BNI5, Bud neck protein 5, Saccharomyces cerevisiae [P53890]

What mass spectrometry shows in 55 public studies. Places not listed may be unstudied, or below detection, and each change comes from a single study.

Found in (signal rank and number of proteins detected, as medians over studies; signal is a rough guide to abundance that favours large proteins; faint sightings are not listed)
* colonies	no. 1100 of 2500 (1 study)
* cultured cells	no. 1400 of 3400 (48 studies, middle half 1100 to 1800)

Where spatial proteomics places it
* actin-associated	yeast cells
* actin cytoskeleton	yeast cells

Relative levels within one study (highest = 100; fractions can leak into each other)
* fractions of cultured cells: whole 100, crude membranes 81, ER membranes, Rtn1 immunoisolation 35, carbonate-washed membranes 16

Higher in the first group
* prior heat shock vs no heat shock, 1 h glucose starvation [haploid Saccharomyces cerevisiae cells grown in SCD medium]: 1.8x (n=4)

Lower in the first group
* 2 ug/ml tunicamycin (3 h) vs untreated [whole-cell homogenate of Saccharomyces cerevisiae (strain SSY122) cells grown in SCD medium]: 1.6x (n=3)
* ethanol vs glucose as carbon source, wild type [Saccharomyces cerevisiae cells]: 2.1x (n=4)
* oleate vs glucose as carbon source [whole cells of Saccharomyces cerevisiae strain BY4741]: 1.6x (n=4)

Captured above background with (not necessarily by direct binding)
* TurboID-V5-Rts3 vs TurboID-V5-Envy [streptavidin pull-downs from biotin-labelled Saccharomyces cerevisiae cells treated with rapamycin (200 ng/ml, 30 min)]: 2.5x (n=3)
* TurboID-V5-Rts3 vs NLS-TurboID-V5-Envy [streptavidin pull-downs from biotin-labelled Saccharomyces cerevisiae cells treated with rapamycin (200 ng/ml, 30 min)]: 2.3x (n=3)

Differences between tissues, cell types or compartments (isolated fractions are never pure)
* Elo3-isolated ER membranes vs whole cell lysate [Saccharomyces cerevisiae cells expressing Elo3 bait grown in SCD complete medium]: 4.2x lower (n=3)
* Rtn1-isolated ER membranes vs whole cell lysate [Saccharomyces cerevisiae cells expressing Rtn1 bait grown in SCD complete medium]: 4.4x lower (n=3)

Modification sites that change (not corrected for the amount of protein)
* S129 phosphorylation (P53890): starvation vs exponential growth [Saccharomyces cerevisiae BY4741 cells]: quantified only in Exponential (n=2)
* S179 phosphorylation (P53890): starvation vs exponential growth [Saccharomyces cerevisiae BY4741 cells]: 5.6x lower (n=2)
* S194 phosphorylation (P53890): rapamycin for 1 h vs untreated, in npr1 deletion cells [Saccharomyces cerevisiae cells grown in synthetic dextrose complete medium]: 1.7x higher (n=3)
* S270 phosphorylation (P53890): starvation vs exponential growth [Saccharomyces cerevisiae BY4741 cells]: 2x lower (n=2)
* S273 phosphorylation (P53890): nitrogen starvation vs exponential growth, wild type [Saccharomyces cerevisiae wild-type cells grown in synthetic dextrose complete medium]: 1.5x higher (n=6)
* S278 phosphorylation (P53890): nitrogen starvation vs exponential growth, wild type [Saccharomyces cerevisiae wild-type cells grown in synthetic dextrose complete medium]: 2.1x lower (n=6)
* S325 phosphorylation (P53890): rim15 deletion vs wild type, both treated with rapamycin for 1 h [Saccharomyces cerevisiae cells grown in synthetic dextrose complete medium]: 2.7x lower (n=3)
* S328 phosphorylation (P53890): rapamycin for 1 h vs untreated, in npr1 deletion cells [Saccharomyces cerevisiae cells grown in synthetic dextrose complete medium]: 2x higher (n=3)
* S336 phosphorylation (P53890): nitrogen starvation vs exponential growth, wild type [Saccharomyces cerevisiae wild-type cells grown in synthetic dextrose complete medium]: 1.6x lower (n=6)
* S340 phosphorylation (P53890): starvation vs exponential growth [Saccharomyces cerevisiae BY4741 cells]: 4x lower (n=2)
* S346 phosphorylation (P53890): starvation vs exponential growth [Saccharomyces cerevisiae BY4741 cells]: quantified only in Exponential (n=2)
* S350 phosphorylation (P53890): rim15 deletion vs wild type, both treated with rapamycin for 1 h [Saccharomyces cerevisiae cells grown in synthetic dextrose complete medium]: 3x higher (n=3)
* S350 phosphorylation (P53890): starvation vs exponential growth [Saccharomyces cerevisiae BY4741 cells]: quantified only in Exponential (n=2)
* S97 phosphorylation (P53890): rim15 deletion vs wild type, both treated with rapamycin for 1 h [Saccharomyces cerevisiae cells grown in synthetic dextrose complete medium]: 2.9x lower (n=3)
* S97 phosphorylation (P53890): starvation vs exponential growth [Saccharomyces cerevisiae BY4741 cells]: quantified only in Exponential (n=2)
* T257 phosphorylation (P53890): 8 days of starvation vs exponential growth, both untreated [Saccharomyces cerevisiae cells grown in SD medium]: quantified only in day 8 untreated (n=3)
* T274 phosphorylation (P53890): starvation vs exponential growth [Saccharomyces cerevisiae BY4741 cells]: 1.7x lower (n=2)
* T280 phosphorylation (P53890): rapamycin for 1 h vs untreated, in npr1 deletion cells [Saccharomyces cerevisiae cells grown in synthetic dextrose complete medium]: 1.6x lower (n=3)
* T280 phosphorylation (P53890): nitrogen starvation vs exponential growth, wild type [Saccharomyces cerevisiae wild-type cells grown in synthetic dextrose complete medium]: 2.1x lower (n=6)